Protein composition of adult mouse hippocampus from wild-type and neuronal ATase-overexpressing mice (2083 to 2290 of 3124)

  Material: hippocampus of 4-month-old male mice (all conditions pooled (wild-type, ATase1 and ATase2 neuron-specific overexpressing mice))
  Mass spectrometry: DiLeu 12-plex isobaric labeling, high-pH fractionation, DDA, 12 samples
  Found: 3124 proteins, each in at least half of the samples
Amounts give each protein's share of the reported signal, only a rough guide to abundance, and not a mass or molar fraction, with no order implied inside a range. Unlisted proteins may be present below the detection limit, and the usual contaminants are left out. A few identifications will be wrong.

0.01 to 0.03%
Gene	Protein
Agpat3	1-acyl-sn-glycerol-3-phosphate acyltransferase gamma
Aldh1a1/Aldh1a7	Aldehyde dehydrogenase 1A1
Apc	Adenomatous polyposis coli protein
Arhgef12	Rho guanine nucleotide exchange factor 12
Bcar1	Breast cancer anti-estrogen resistance protein 1
Bcas2	Pre-mRNA-splicing factor SPF27
Cacna2d2	Voltage-dependent calcium channel subunit alpha-2/delta-2
Camkk1	Calcium/calmodulin-dependent protein kinase kinase 1
Carhsp1	Calcium-regulated heat stable protein 1
Cars1	Cysteine--tRNA ligase, cytoplasmic
Ccdc43	Coiled-coil domain-containing protein 43
Ccdc85c	Coiled-coil domain-containing protein 85C
Cdc42bpa	Serine/threonine-protein kinase MRCK alpha
Cmbl	Carboxymethylenebutenolidase homolog
Cntfr	Ciliary neurotrophic factor receptor subunit alpha
Col1a1	Collagen alpha-1(I) chain
Cplx1	Complexin-1
Crtac1	Cartilage acidic protein 1
Crtc1	CREB-regulated transcription coactivator 1
Csnk1a1	Casein kinase I isoform alpha
Dnajb1	DnaJ homolog subfamily B member 1
Dnajb5	DnaJ homolog subfamily B member 5
Edf1	Endothelial differentiation-related factor 1
Efnb3	Ephrin-B3
Eif3f	Eukaryotic translation initiation factor 3 subunit F
Ero1a	ERO1-like protein alpha
Fam171b	Protein FAM171B
Fam98a	Protein FAM98A
Fkbp15	FK506-binding protein 15
Gdpd1	Lysophospholipase D GDPD1
Gng5	Guanine nucleotide-binding protein G(I)/G(S)/G(O) subunit gamma-5
Gpt	Alanine aminotransferase 1
Gsto1	Glutathione S-transferase omega-1
Hycc2	Hyccin 2
Iah1	Isoamyl acetate-hydrolyzing esterase 1 homolog
Igfbp4	Insulin-like growth factor-binding protein 4
Impdh2	Inosine-5'-monophosphate dehydrogenase 2
Inf2	Inverted formin-2
Ipo4	Importin-4
Jph3	Junctophilin-3
Khdrbs1	KH domain-containing, RNA-binding, signal transduction-associated protein 1
Kif3b	Kinesin-like protein KIF3B
Kpna1	Importin subunit alpha-5
Kpna3	Importin subunit alpha-4
Lactb	Serine beta-lactamase-like protein LACTB, mitochondrial
Lama2	Laminin subunit alpha-2
Lrrc59	Leucine-rich repeat-containing protein 59
Lsm14a	Protein LSM14 homolog A
Mad1l1	Mitotic spindle assembly checkpoint protein MAD1
Magi3	Membrane-associated guanylate kinase, WW and PDZ domain-containing protein 3
Maob	Amine oxidase [flavin-containing] B
Metap2	Methionine aminopeptidase 2
Mia3	Transport and Golgi organization protein 1 homolog
Mocs3	Adenylyltransferase and sulfurtransferase MOCS3
Mrps5	Small ribosomal subunit protein uS5m
Mrtfb	Myocardin-related transcription factor B
Mt1	Metallothionein-1
Mtmr2	Phosphatidylinositol-3,5-bisphosphate 3-phosphatase MTMR2
Naa50	N-alpha-acetyltransferase 50
Nedd4l	E3 ubiquitin-protein ligase NEDD4-like
Nhsl2	NHS-like protein 2
Nlgn4l	Neuroligin 4-like
Ntng2	Netrin-G2
Nudt21	Cleavage and polyadenylation specificity factor subunit 5
Palmd	Palmdelphin
Pcdhga4	Protocadherin gamma-A4
Pdia6	Protein disulfide-isomerase A6
Pin1	Peptidyl-prolyl cis-trans isomerase NIMA-interacting 1
Polr2e	DNA-directed RNA polymerases I, II, and III subunit RPABC1
Ppm1f	Protein phosphatase 1F
Ppme1	Protein phosphatase methylesterase 1
Prkcd	Protein kinase C delta type
Prpf6	Pre-mRNA-processing factor 6
Prune1	Exopolyphosphatase PRUNE1
Ptprj	Receptor-type tyrosine-protein phosphatase eta
Purg	Purine-rich element-binding protein gamma
Rab11fip5	Rab11 family-interacting protein 5
Rab22a	Ras-related protein Rab-22A
Rars1	Arginine--tRNA ligase, cytoplasmic
Rasgrf1	Ras-specific guanine nucleotide-releasing factor 1
Reep1	Receptor expression-enhancing protein 1
Rhof	Rho-related GTP-binding protein RhoF
Rmnd1	Required for meiotic nuclear division protein 1 homolog
Rpl10a	Large ribosomal subunit protein uL1
Rpl7	Large ribosomal subunit protein uL30
Rps6	Small ribosomal subunit protein eS6
Sdhc	Succinate dehydrogenase cytochrome b560 subunit, mitochondrial
Selenoo	Protein adenylyltransferase SelO, mitochondrial
Sh3bgrl	Adapter Sh3bgrl
Sh3gl1	Endophilin-A2
Sh3kbp1	SH3 domain-containing kinase-binding protein 1
Slc25a20	Mitochondrial carnitine/acylcarnitine carrier protein
Slc2a13	Proton myo-inositol cotransporter
Slc4a7	Sodium bicarbonate cotransporter 3
Slc8a1	Sodium/calcium exchanger 1
Smu1	WD40 repeat-containing protein SMU1
Stambp	STAM-binding protein
Tardbp	TAR DNA-binding protein 43
Tcaf1	TRPM8 channel-associated factor 1
Thtpa	Thiamine-triphosphatase
Thumpd3	tRNA (guanine(6)-N(2))-methyltransferase THUMP3
Tmpo	Lamina-associated polypeptide 2, isoforms beta/delta/epsilon/gamma
Trappc1	Trafficking protein particle complex subunit 1
Trappc3	Trafficking protein particle complex subunit 3
Twf2	Twinfilin-2
Urod	Uroporphyrinogen decarboxylase
Usp4	Ubiquitin carboxyl-terminal hydrolase 4
Vamp2	Vesicle-associated membrane protein 2
Vasp	Vasodilator-stimulated phosphoprotein
Vps28	Vacuolar protein sorting-associated protein 28 homolog
Washc5	WASH complex subunit 5
Wdr26	WD repeat-containing protein 26
Xkr4	XK-related protein 4

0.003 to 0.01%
Symbol	Description
Als2	Alsin
Arpc4	Actin-related protein 2/3 complex subunit 4
Bltp1	Bridge-like lipid transfer protein family member 1
Btf3l4	Transcription factor BTF3 homolog 4
Ccdc124	Coiled-coil domain-containing protein 124
Cd38	ADP-ribosyl cyclase/cyclic ADP-ribose hydrolase 1
Cds2/Cds1	Phosphatidate cytidylyltransferase 2
Cdv3	Protein CDV3
Cert1	Ceramide transfer protein
Chkb	Choline/ethanolamine kinase
Cmc2	COX assembly mitochondrial protein 2 homolog
Col1a2	Collagen alpha-2(I) chain
Creld1	Protein disulfide isomerase Creld1
Ddah2	Putative hydrolase DDAH2
Dnajc7	DnaJ homolog subfamily C member 7
Eif1ax/Eif1a	Eukaryotic translation initiation factor 1A, X-chromosomal
Eif4enif1	Eukaryotic translation initiation factor 4E transporter
Eif6	Eukaryotic translation initiation factor 6
Elavl3	ELAV-like protein 3
Elp2	Elongator complex protein 2
Emb	Embigin
F8a1	40-kDa huntingtin-associated protein
Faah	Fatty-acid amide hydrolase 1
Fxr2	RNA-binding protein FXR2
Gamt	Guanidinoacetate N-methyltransferase
Gatd1	Glutamine amidotransferase-like class 1 domain-containing protein 1
Gba2	Non-lysosomal glucosylceramidase
Gga3	ADP-ribosylation factor-binding protein GGA3
Glrx3	Glutaredoxin-3
Gpcpd1	Glycerophosphocholine phosphodiesterase GPCPD1
Gss	Glutathione synthetase
Gtf2f2	General transcription factor IIF subunit 2
Hax1	HCLS1-associated protein X-1
Hcn2	Potassium/sodium hyperpolarization-activated cyclic nucleotide-gated channel 2
Hmgcl/Hmgcll1	Hydroxymethylglutaryl-CoA lyase, mitochondrial
Hscb	Iron-sulfur cluster co-chaperone protein HscB
Htatsf1	17S U2 SnRNP complex component HTATSF1
Irgq	Immunity-related GTPase family Q protein
Itsn2	Intersectin-2
Kif1b	Kinesin-like protein KIF1B
Kif5a	Kinesin heavy chain isoform 5A
Kifbp	KIF-binding protein
Lemd3	Inner nuclear membrane protein Man1
Mcam	Cell surface glycoprotein MUC18
Mios	GATOR2 complex protein MIOS
Mipep	Mitochondrial intermediate peptidase
Mlc1	Membrane protein MLC1
Mrpl14	Large ribosomal subunit protein uL14m
Ncoa5	Nuclear receptor coactivator 5
Ndufb5	NADH dehydrogenase [ubiquinone] 1 beta subcomplex subunit 5, mitochondrial
Nudc	Nuclear migration protein nudC
Papss1	Bifunctional 3'-phosphoadenosine 5'-phosphosulfate synthase 1
Pisd	Phosphatidylserine decarboxylase proenzyme, mitochondrial
Prkcsh	Glucosidase 2 subunit beta
Psmb3	Proteasome subunit beta type-3
Psmd14	26S proteasome non-ATPase regulatory subunit 14
Ptma	Prothymosin alpha
Q8K207	Uncharacterized protein C1orf21 homolog
Q91V76	Ester hydrolase C11orf54 homolog
Rab18	Ras-related protein Rab-18
Rap1gap2	Rap1 GTPase-activating protein 2
Rbck1	RanBP-type and C3HC4-type zinc finger-containing protein 1
Ric8a	Chaperone Ric-8A
Rnpep	Aminopeptidase B
Rogdi	Protein rogdi homolog
Rpl12	Large ribosomal subunit protein uL11
Rpl22l1	Ribosomal protein eL22-like 1
Sae1	SUMO-activating enzyme subunit 1
Scrn2	Secernin-2
Sgta	Small glutamine-rich tetratricopeptide repeat-containing protein alpha
Sik3	Serine/threonine-protein kinase SIK3
Slc25a42	Mitochondrial coenzyme A transporter SLC25A42
Slc30a1	Proton-coupled zinc antiporter SLC30A1
Slc30a9	Proton-coupled zinc antiporter SLC30A9, mitochondrial
Slc7a8	Large neutral amino acids transporter small subunit 2
Son	Protein SON
Stim1	Stromal interaction molecule 1
Stxbp5	Syntaxin-binding protein 5
Tbce	Tubulin-specific chaperone E
Tcerg1	Transcription elongation regulator 1
Thnsl1	Threonine synthase-like 1
Tns1	Tensin-1
Ttbk1	Tau-tubulin kinase 1
Txndc5	Thioredoxin domain-containing protein 5
Txnrd2	Thioredoxin reductase 2, mitochondrial
Uba5	Ubiquitin-like modifier-activating enzyme 5
Ube3c	Ubiquitin-protein ligase E3C
Ubxn2b	UBX domain-containing protein 2B
Usp15	Ubiquitin carboxyl-terminal hydrolase 15
Usp47	Ubiquitin carboxyl-terminal hydrolase 47
Vps45	Vacuolar protein sorting-associated protein 45
Vps53	Vacuolar protein sorting-associated protein 53 homolog
Wars1	Tryptophan--tRNA ligase, cytoplasmic
Wipi2	WD repeat domain phosphoinositide-interacting protein 2
Znf598	E3 ubiquitin-protein ligase ZNF598